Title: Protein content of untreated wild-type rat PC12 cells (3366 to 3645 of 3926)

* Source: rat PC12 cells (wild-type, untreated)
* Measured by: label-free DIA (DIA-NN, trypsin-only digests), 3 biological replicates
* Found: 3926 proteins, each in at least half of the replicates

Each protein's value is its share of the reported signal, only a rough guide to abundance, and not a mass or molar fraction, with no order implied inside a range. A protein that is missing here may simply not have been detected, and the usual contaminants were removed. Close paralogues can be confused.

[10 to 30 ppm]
{"Gene": "AABR07032856.1", "Protein name": "N-chimaerin"}
{"Gene": "Abhd4", "Protein name": "(Lyso)-N-acylphosphatidylethanolamine lipase"}
{"Gene": "Abhd5", "Protein name": "1-acylglycerol-3-phosphate O-acyltransferase ABHD5"}
{"Gene": "Ag2", "Protein name": "Uncharacterized protein C11orf96 homolog"}
{"Gene": "Aktip", "Protein name": "AKT-interacting protein"}
{"Gene": "Ankrd13a", "Protein name": "Ankyrin repeat domain 13a"}
{"Gene": "Ankrd52", "Protein name": "Ankyrin repeat domain 52"}
{"Gene": "Ankzf1", "Protein name": "tRNA endonuclease ANKZF1"}
{"Gene": "Arhgef11", "Protein name": "Rho guanine nucleotide exchange factor 11"}
{"Gene": "Armc7", "Protein name": "Armadillo repeat containing 7"}
{"Gene": "Atg2a", "Protein name": "Autophagy related 2A"}
{"Gene": "Atm", "Protein name": "Serine-protein kinase ATM"}
{"Gene": "Atr", "Protein name": "Serine/threonine-protein kinase ATR"}
{"Gene": "Baiap2", "Protein name": "BAR/IMD domain-containing adapter protein 2"}
{"Gene": "Bcl2l13", "Protein name": "Bcl2-like 13"}
{"Gene": "Bcl9l", "Protein name": "BCL9 like"}
{"Gene": "Bloc1s6", "Protein name": "Biogenesis of lysosome-related organelles complex 1 subunit 6"}
{"Gene": "Borcs7", "Protein name": "BLOC-1-related complex subunit 7"}
{"Gene": "Brat1", "Protein name": "Integrator complex assembly factor BRAT1"}
{"Gene": "Bsg", "Protein name": "Basigin"}
{"Gene": "Bsn", "Protein name": "Bassoon (presynaptic cytomatrix protein)"}
{"Gene": "Camk2b", "Protein name": "calcium/calmodulin-dependent protein kinase"}
{"Gene": "Camsap3", "Protein name": "Calmodulin regulated spectrin-associated protein family, member 3"}
{"Gene": "Card6", "Protein name": "Caspase recruitment domain family, member 6"}
{"Gene": "Ccdc85c", "Protein name": "Coiled-coil domain containing 85C"}
{"Gene": "Cep76", "Protein name": "Centrosomal protein of 76 kDa"}
{"Gene": "Cep97", "Protein name": "Centrosomal protein of 97 kDa"}
{"Gene": "Chaf1b", "Protein name": "Chromatin assembly factor 1 subunit B"}
{"Gene": "Cic", "Protein name": "Protein capicua homolog"}
{"Gene": "Clmn", "Protein name": "Calmin"}
{"Gene": "Cnot10", "Protein name": "CCR4-NOT transcription complex subunit 10"}
{"Gene": "Cox4i2", "Protein name": "Cytochrome c oxidase subunit 4 isoform 2, mitochondrial"}
{"Gene": "Crnkl1", "Protein name": "Crooked neck-like protein 1"}
{"Gene": "Cth", "Protein name": "Cystathionine gamma-lyase"}
{"Gene": "Cuedc1", "Protein name": "CUE domain containing 1"}
{"Gene": "Dhx32", "Protein name": "Putative pre-mRNA-splicing factor ATP-dependent RNA helicase DHX32"}
{"Gene": "Dicer1", "Protein name": "ribonuclease III"}
{"Gene": "Dkc1", "Protein name": "H/ACA ribonucleoprotein complex subunit DKC1"}
{"Gene": "Dlg1", "Protein name": "Disks large homolog 1"}
{"Gene": "Dnaja4", "Protein name": "DnaJ heat shock protein family (Hsp40) member A4"}
{"Gene": "Dnttip2", "Protein name": "Deoxynucleotidyltransferase, terminal, interacting protein 2"}
{"Gene": "Dph6", "Protein name": "Diphthine--ammonia ligase"}
{"Gene": "Dpysl4", "Protein name": "Dihydropyrimidinase-related protein 4"}
{"Gene": "Dus3l", "Protein name": "tRNA-dihydrouridine(47) synthase [NAD(P)(+)]-like"}
{"Gene": "ENSRNOG00000069209", "Protein name": "RT1 class Ia, locus A1"}
{"Gene": "Fam107b", "Protein name": "Protein FAM107B"}
{"Gene": "Fam120b", "Protein name": "Constitutive coactivator of peroxisome proliferator-activated receptor gamma"}
{"Gene": "Fbxo21", "Protein name": "F-box protein 21"}
{"Gene": "Fem1b", "Protein name": "Protein fem-1 homolog B"}
{"Gene": "Flii", "Protein name": "FLII, actin remodeling protein"}
{"Gene": "Flnc", "Protein name": "Filamin-C"}
{"Gene": "Gapdhl10", "Protein name": "Glyceraldehyde-3-phosphate dehydrogenase"}
{"Gene": "Gatc", "Protein name": "Glutamyl-tRNA(Gln) amidotransferase subunit C, mitochondrial"}
{"Gene": "Gigyf1", "Protein name": "GRB10 interacting GYF protein 1"}
{"Gene": "Golga2", "Protein name": "Golgin subfamily A member 2"}
{"Gene": "Gprasp2", "Protein name": "G protein-coupled receptor associated sorting protein 2"}
{"Gene": "Gtf3c4", "Protein name": "General transcription factor IIIC subunit 4"}
{"Gene": "Haus5", "Protein name": "HAUS augmin-like complex, subunit 5"}
{"Gene": "Haus7", "Protein name": "HAUS augmin-like complex, subunit 7"}
{"Gene": "Hdac8", "Protein name": "Histone deacetylase 8"}
{"Gene": "Hdhd3", "Protein name": "Haloacid dehalogenase-like hydrolase domain-containing protein 3"}
{"Gene": "Hoxd13", "Protein name": "Homeobox protein Hox-D13"}
{"Gene": "Hspa13", "Protein name": "Heat shock 70 kDa protein 13"}
{"Gene": "Inmt", "Protein name": "Indolethylamine N-methyltransferase"}
{"Gene": "Ints13", "Protein name": "Integrator complex subunit 13"}
{"Gene": "Ints3", "Protein name": "Integrator complex subunit 3"}
{"Gene": "Iqgap3", "Protein name": "IQ motif containing GTPase activating protein 3"}
{"Gene": "Kif15", "Protein name": "Kinesin-like protein KIF15"}
{"Gene": "Kif3c", "Protein name": "Kinesin-like protein KIF3C"}
{"Gene": "Larp4", "Protein name": "La ribonucleoprotein 4"}
{"Gene": "Las1l", "Protein name": "LAS1-like, ribosome biogenesis factor"}
{"Gene": "Lemd2", "Protein name": "LEM domain nuclear envelope protein 2"}
{"Gene": "Lpin1", "Protein name": "phosphatidate phosphatase"}
{"Gene": "Lrrc45", "Protein name": "Leucine rich repeat containing 45"}
{"Gene": "Maged2", "Protein name": "Melanoma-associated antigen D1"}
{"Gene": "Mcee", "Protein name": "Methylmalonyl CoA epimerase"}
{"Gene": "Mettl14", "Protein name": "N(6)-adenosine-methyltransferase non-catalytic subunit METTL14"}
{"Gene": "Mindy1", "Protein name": "Ubiquitin carboxyl-terminal hydrolase MINDY-1"}
{"Gene": "Mphosph6", "Protein name": "M phase phosphoprotein 6"}
{"Gene": "Mrpl58", "Protein name": "Large ribosomal subunit protein mL62"}
{"Gene": "Mt1", "Protein name": "Metallothionein-1"}
{"Gene": "Mta1", "Protein name": "Metastasis-associated protein MTA1"}
{"Gene": "Mtmr1", "Protein name": "phosphatidylinositol-3,5-bisphosphate 3-phosphatase"}
{"Gene": "Myo1d", "Protein name": "Unconventional myosin-Id"}
{"Gene": "N4bp1", "Protein name": "NEDD4-binding protein 1"}
{"Gene": "Ncoa6", "Protein name": "Nuclear receptor coactivator 6"}
{"Gene": "Ncor2", "Protein name": "Nuclear receptor co-repressor 2"}
{"Gene": "Ndc80", "Protein name": "Kinetochore protein NDC80"}
{"Gene": "Ndufs1", "Protein name": "NADH-ubiquinone oxidoreductase 75 kDa subunit, mitochondrial"}
{"Gene": "Nfu1", "Protein name": "NFU1 iron-sulfur cluster scaffold homolog, mitochondrial"}
{"Gene": "Nfyc", "Protein name": "Nuclear transcription factor Y subunit gamma"}
{"Gene": "Niban2", "Protein name": "Protein Niban 2"}
{"Gene": "Nop16", "Protein name": "Nucleolar protein 16"}
{"Gene": "Nop58", "Protein name": "Nucleolar protein 58"}
{"Gene": "Nopchap1", "Protein name": "NOP protein chaperone 1"}
{"Gene": "Nprl2", "Protein name": "NPR2-like, GATOR1 complex subunit"}
{"Gene": "Nr2c2ap", "Protein name": "Nuclear receptor 2C2-associated protein"}
{"Gene": "Nup54", "Protein name": "Nuclear pore complex protein Nup54"}
{"Gene": "Nup88", "Protein name": "Nuclear pore complex protein Nup88"}
{"Gene": "Obi1", "Protein name": "ORC ubiquitin ligase 1"}
{"Gene": "Oxnad1", "Protein name": "Oxidoreductase NAD-binding domain-containing protein 1"}
{"Gene": "Paip2", "Protein name": "Polyadenylate-binding protein-interacting protein 2"}
{"Gene": "Pccb", "Protein name": "Propionyl-CoA carboxylase beta chain, mitochondrial"}
{"Gene": "Pclo", "Protein name": "Protein piccolo"}
{"Gene": "Pcm1", "Protein name": "Pericentriolar material 1"}
{"Gene": "Phka1", "Protein name": "Phosphorylase b kinase regulatory subunit alpha, skeletal muscle isoform"}
{"Gene": "Pik3ca", "Protein name": "Phosphatidylinositol 4,5-bisphosphate 3-kinase catalytic subunit alpha isoform"}
{"Gene": "Pikfyve", "Protein name": "1-phosphatidylinositol 3-phosphate 5-kinase"}
{"Gene": "Plrg1", "Protein name": "Pleiotropic regulator 1"}
{"Gene": "Pop1", "Protein name": "POP1 homolog, ribonuclease P/MRP subunit"}
{"Gene": "Ppip5k2", "Protein name": "Inositol hexakisphosphate and diphosphoinositol-pentakisphosphate kinase"}
{"Gene": "Prkar1b", "Protein name": "cAMP-dependent protein kinase type I-beta regulatory subunit"}
{"Gene": "Prorsd1", "Protein name": "PrdX deacylase domain-containing protein 1"}
{"Gene": "Prrc2b", "Protein name": "Proline-rich coiled-coil 2B"}
{"Gene": "Prrt4", "Protein name": "Proline-rich transmembrane protein 4"}
{"Gene": "Ptgr3", "Protein name": "15-oxoprostaglandin 13-reductase"}
{"Gene": "Ptprn", "Protein name": "Receptor-type tyrosine-protein phosphatase-like N"}
{"Gene": "Ptrhd1", "Protein name": "peptidyl-tRNA hydrolase"}
{"Gene": "Pxn", "Protein name": "Paxillin"}
{"Gene": "R3hdm1", "Protein name": "R3H domain containing 1"}
{"Gene": "Rab12", "Protein name": "Ras-related protein Rab-12"}
{"Gene": "Rab8b", "Protein name": "Ras-related protein Rab-8B"}
{"Gene": "Rap1gap", "Protein name": "Rap1 GTPase-activating protein"}
{"Gene": "Rap1gap2", "Protein name": "RAP1 GTPase activating protein 2"}
{"Gene": "Raph1", "Protein name": "Ras association (RalGDS/AF-6) and pleckstrin homology domains 1"}
{"Gene": "Rbm42", "Protein name": "RNA-binding protein 42"}
{"Gene": "Ripor1", "Protein name": "Rho family-interacting cell polarization regulator 1"}
{"Gene": "Rmi1", "Protein name": "RecQ-mediated genome instability protein 1"}
{"Gene": "Rnaset2", "Protein name": "Ribonuclease T2"}
{"Gene": "Rpap1", "Protein name": "RNA polymerase II-associated protein 1"}
{"Gene": "Sart1", "Protein name": "U4/U6.U5 tri-snRNP-associated protein 1"}
{"Gene": "Sdha", "Protein name": "Succinate dehydrogenase [ubiquinone] flavoprotein subunit, mitochondrial"}
{"Gene": "Secisbp2l", "Protein name": "SECIS binding protein 2-like"}
{"Gene": "Sesn3", "Protein name": "Sestrin 3"}
{"Gene": "Sh2b1", "Protein name": "SH2B adapter protein 1"}
{"Gene": "Shc1", "Protein name": "SHC-transforming protein 1"}
{"Gene": "Slit3", "Protein name": "Slit homolog 3 protein"}
{"Gene": "Smarcad1", "Protein name": "SWI/SNF-related matrix-associated actin-dependent regulator of chromatin subfamily A containing DEAD/H box 1"}
{"Gene": "Smg9", "Protein name": "Nonsense-mediated mRNA decay factor SMG9"}
{"Gene": "Snrk", "Protein name": "SNF-related serine/threonine-protein kinase"}
{"Gene": "Snrpb2", "Protein name": "Small nuclear ribonucleoprotein polypeptide B2"}
{"Gene": "Specc1", "Protein name": "Sperm antigen with calponin homology and coiled-coil domains 1"}
{"Gene": "Spryd4", "Protein name": "SPRY domain-containing protein 4"}
{"Gene": "Srgap2", "Protein name": "SLIT-ROBO Rho GTPase-activating protein 2"}
{"Gene": "Ssh3", "Protein name": "protein-serine/threonine phosphatase"}
{"Gene": "Stx1a", "Protein name": "Syntaxin-1A"}
{"Gene": "Sugp1", "Protein name": "SURP and G-patch domain-containing protein 1"}
{"Gene": "Taco1", "Protein name": "Translational activator of cytochrome c oxidase 1"}
{"Gene": "Tcn2", "Protein name": "Transcobalamin-2"}
{"Gene": "Tcp11l2", "Protein name": "T-complex protein 11-like protein 2"}
{"Gene": "Tm7sf3", "Protein name": "Transmembrane 7 superfamily member 3"}
{"Gene": "Tox4", "Protein name": "TOX high mobility group box family member 4"}
{"Gene": "Trim56", "Protein name": "E3 ubiquitin-protein ligase TRIM56"}
{"Gene": "Trmt11", "Protein name": "tRNA (guanine(10)-N(2))-methyltransferase TRMT11"}
{"Gene": "Trmt1l", "Protein name": "tRNA (guanine(27)-N(2))-dimethyltransferase"}
{"Gene": "Twsg1", "Protein name": "Twisted gastrulation BMP signaling modulator 1"}
{"Gene": "Tyw5", "Protein name": "tRNA-yW synthesizing protein 5"}
{"Gene": "Ubxn4", "Protein name": "UBX domain-containing protein 4"}
{"Gene": "Unc5b", "Protein name": "Netrin receptor UNC5"}
{"Gene": "Usp32", "Protein name": "Ubiquitin carboxyl-terminal hydrolase 32"}
{"Gene": "Usp40", "Protein name": "ubiquitinyl hydrolase 1"}
{"Gene": "Vti1b", "Protein name": "Vesicle transport through interaction with t-SNAREs homolog 1B"}
{"Gene": "Wdsub1", "Protein name": "WD repeat, SAM and U-box domain-containing protein 1"}
{"Gene": "Wipi2", "Protein name": "WD repeat domain phosphoinositide-interacting protein 2"}
{"Gene": "Zc3h18", "Protein name": "Zinc finger CCCH domain-containing protein 18"}
{"Gene": "Zfp638", "Protein name": "Zinc finger protein 638"}
{"Gene": "Zfr", "Protein name": "Zinc finger RNA-binding protein"}
{"Gene": "Zgpat", "Protein name": "Zinc finger CCCH-type with G patch domain-containing protein"}
{"Gene": "Zswim8", "Protein name": "Zinc finger, SWIM-type containing 8"}

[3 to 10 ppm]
{"Gene": "Acaa1a", "Description": "Acetyl-CoA acyltransferase 1A"}
{"Gene": "Ankrd17", "Description": "Ankyrin repeat domain-containing protein 17"}
{"Gene": "Ap5b1", "Description": "AP-5 complex subunit beta-1"}
{"Gene": "Asnsd1", "Description": "Asparagine synthetase domain-containing protein 1"}
{"Gene": "Atg13", "Description": "Autophagy-related protein 13"}
{"Gene": "Atg16l1", "Description": "Autophagy-related protein 16-1"}
{"Gene": "Atp5f1c", "Description": "ATP synthase F(1) complex subunit gamma, mitochondrial"}
{"Gene": "Atp5pf", "Description": "ATP synthase peripheral stalk subunit F6, mitochondrial"}
{"Gene": "Cdc123", "Description": "Translation initiation factor eIF2 assembly protein"}
{"Gene": "Cdh2", "Description": "Cadherin-2"}
{"Gene": "Cep41", "Description": "Centrosomal protein of 41 kDa"}
{"Gene": "Cnp", "Description": "2',3'-cyclic-nucleotide 3'-phosphodiesterase"}
{"Gene": "Colgalt1", "Description": "procollagen galactosyltransferase"}
{"Gene": "Coq9", "Description": "Ubiquinone biosynthesis protein COQ9, mitochondrial"}
{"Gene": "Crcp", "Description": "DNA-directed RNA polymerase III subunit RPC9"}
{"Gene": "Ctf1", "Description": "Cardiotrophin-1"}
{"Gene": "Ctif", "Description": "Cap binding complex dependent translation initiation factor"}
{"Gene": "Cyb5r3", "Description": "NADH-cytochrome b5 reductase 3"}
{"Gene": "Dap3", "Description": "Small ribosomal subunit protein mS29"}
{"Gene": "Dcp1a", "Description": "5'-(N(7)-methylguanosine 5'-triphospho)-[mRNA] hydrolase"}
{"Gene": "Ddx20", "Description": "Probable ATP-dependent RNA helicase DDX20"}
{"Gene": "Dmxl1", "Description": "DmX-like protein 1"}
{"Gene": "Dnaaf9", "Description": "Dynein axonemal assembly factor 9"}
{"Gene": "Dnal1", "Description": "Dynein axonemal light chain 1"}
{"Gene": "Dop1a", "Description": "DOP1 leucine zipper like protein A"}
{"Gene": "Dph2", "Description": "2-(3-amino-3-carboxypropyl)histidine synthase subunit 2"}
{"Gene": "Dst", "Description": "Dystonin"}
{"Gene": "Enpp4", "Description": "bis(5'-adenosyl)-triphosphatase"}
{"Gene": "ENSRNOG00000070725", "Description": "Tubulin alpha chain"}
{"Gene": "Fnbp4", "Description": "Formin binding protein 4"}
{"Gene": "Gkap1", "Description": "G kinase-anchoring protein 1"}
{"Gene": "Glmp", "Description": "Glycosylated lysosomal membrane protein"}
{"Gene": "Gprasp1", "Description": "G-protein coupled receptor-associated sorting protein 1"}
{"Gene": "Hip1", "Description": "Huntingtin-interacting protein 1"}
{"Gene": "Hmg20a", "Description": "High mobility group protein 20A"}
{"Gene": "Hoxc4", "Description": "Homeo box C4"}
{"Gene": "Hsd17b11", "Description": "Estradiol 17-beta-dehydrogenase 11"}
{"Gene": "Ift20", "Description": "Intraflagellar transport 20"}
{"Gene": "Itgb1", "Description": "Integrin beta"}
{"Gene": "Jup", "Description": "Junction plakoglobin"}
{"Gene": "Kbtbd2", "Description": "Kelch repeat and BTB domain containing 2"}
{"Gene": "Kbtbd4", "Description": "Kelch repeat and BTB domain containing 4"}
{"Gene": "Knl1", "Description": "Kinetochore scaffold 1"}
{"Gene": "Ktn1", "Description": "Kinectin 1"}
{"Gene": "Ldhd", "Description": "Probable D-lactate dehydrogenase, mitochondrial"}
{"Gene": "Lpin3", "Description": "phosphatidate phosphatase"}
{"Gene": "Lrch3", "Description": "Leucine rich repeats and calponin homology domain containing 3"}
{"Gene": "Lrrfip2", "Description": "Leucine-rich repeat flightless-interacting protein 2"}
{"Gene": "Lyrm4", "Description": "LYR motif containing 4"}
{"Gene": "Maea", "Description": "E3 ubiquitin-protein transferase MAEA"}
{"Gene": "Magi3", "Description": "Membrane-associated guanylate kinase, WW and PDZ domain-containing protein 3"}
{"Gene": "Map3k1", "Description": "Mitogen-activated protein kinase kinase kinase 1"}
{"Gene": "Map7", "Description": "Microtubule-associated protein 7"}
{"Gene": "Mettl5", "Description": "Methyltransferase-like protein 5"}
{"Gene": "Mindy2", "Description": "Ubiquitin carboxyl-terminal hydrolase"}
{"Gene": "Mipep", "Description": "Mitochondrial intermediate peptidase"}
{"Gene": "Mprip", "Description": "Myosin phosphatase Rho interacting protein"}
{"Gene": "Mrpl37", "Description": "Large ribosomal subunit protein mL37"}
{"Gene": "Mrpl38", "Description": "Large ribosomal subunit protein mL38"}
{"Gene": "Mrpl4", "Description": "Large ribosomal subunit protein uL4m"}
{"Gene": "Mtrr", "Description": "Methionine synthase reductase"}
{"Gene": "N6amt1", "Description": "Methyltransferase HEMK2"}
{"Gene": "Naa20", "Description": "N-alpha-acetyltransferase 20"}
{"Gene": "Ncapg2", "Description": "Non-SMC condensin II complex, subunit G2"}
{"Gene": "Ndufa2", "Description": "NADH dehydrogenase [ubiquinone] 1 alpha subcomplex subunit 2"}
{"Gene": "Nfkbie", "Description": "NF-kappa-B inhibitor epsilon"}
{"Gene": "Nme3", "Description": "Nucleoside diphosphate kinase"}
{"Gene": "Nop14", "Description": "NOP14 nucleolar protein"}
{"Gene": "Nudt19", "Description": "Acyl-coenzyme A diphosphatase NUDT19"}
{"Gene": "Osbpl6", "Description": "Oxysterol-binding protein"}
{"Gene": "P3h1", "Description": "Prolyl 3-hydroxylase 1"}
{"Gene": "Pals1", "Description": "Protein PALS1"}
{"Gene": "Parg", "Description": "Poly(ADP-ribose) glycohydrolase"}
{"Gene": "Pcyox1l", "Description": "Pcyox1l protein"}
{"Gene": "Pdk1", "Description": "[Pyruvate dehydrogenase (acetyl-transferring)] kinase isozyme 1, mitochondrial"}
{"Gene": "Plcb4", "Description": "1-phosphatidylinositol 4,5-bisphosphate phosphodiesterase"}
{"Gene": "Pole", "Description": "DNA polymerase epsilon catalytic subunit"}
{"Gene": "Polr3b", "Description": "DNA-directed RNA polymerase subunit beta"}
{"Gene": "Por", "Description": "NADPH--cytochrome P450 reductase"}
{"Gene": "Ptbp2", "Description": "Polypyrimidine tract-binding protein 2"}
{"Gene": "Ptpn12", "Description": "Tyrosine-protein phosphatase non-receptor type 12"}
{"Gene": "Ptprs", "Description": "Receptor-type tyrosine-protein phosphatase S"}
{"Gene": "Pygo2", "Description": "Pygopus family PHD finger 2"}
{"Gene": "Q642A4", "Description": "UPF0598 protein C8orf82 homolog"}
{"Gene": "Rab3ip", "Description": "Rab-3A-interacting protein"}
{"Gene": "Rabgap1", "Description": "Rab GTPase-activating protein 1"}
{"Gene": "Rai1", "Description": "Retinoic acid induced 1"}
{"Gene": "Rbl1", "Description": "Retinoblastoma-like protein 1"}
{"Gene": "Rmdn1", "Description": "Regulator of microtubule dynamics protein 1"}
{"Gene": "Rmnd5a", "Description": "Required for meiotic nuclear division 5 homolog A"}
{"Gene": "Rnf31", "Description": "RBR-type E3 ubiquitin transferase"}
{"Gene": "Sars2", "Description": "Serine--tRNA ligase, mitochondrial"}
{"Gene": "Scg5", "Description": "Neuroendocrine protein 7B2"}
{"Gene": "Sptb", "Description": "Spectrin beta chain"}
{"Gene": "Stx16", "Description": "Syntaxin 16"}
{"Gene": "Sumf2", "Description": "Inactive C-alpha-formylglycine-generating enzyme 2"}
{"Gene": "Tarbp2", "Description": "RISC-loading complex subunit TARBP2"}
{"Gene": "Tbc1d24", "Description": "TBC1 domain family member 24"}
{"Gene": "Tbk1", "Description": "Serine/threonine-protein kinase TBK1"}
{"Gene": "Thap11", "Description": "THAP domain-containing protein 11"}
{"Gene": "Tmt1a", "Description": "Thiol methyltransferase 1A"}
{"Gene": "Tnip1", "Description": "TNFAIP3 interacting protein 1"}
{"Gene": "Tor1aip2", "Description": "Torsin 1A interacting protein 2"}
{"Gene": "Trim23", "Description": "E3 ubiquitin-protein ligase TRIM23"}
{"Gene": "Trip12", "Description": "E3 ubiquitin-protein ligase TRIP12"}
{"Gene": "Vdac3", "Description": "Non-selective voltage-gated ion channel VDAC3"}
{"Gene": "Vmac", "Description": "Vimentin-type intermediate filament associated coiled-coil protein"}
{"Gene": "Vps41", "Description": "Vacuolar protein sorting-associated protein 41 homolog"}
{"Gene": "Vps8", "Description": "VPS8 subunit of CORVET complex"}
{"Gene": "Ythdc2", "Description": "3'-5' RNA helicase YTHDC2"}
{"Gene": "Zmat2", "Description": "histidine--tRNA ligase"}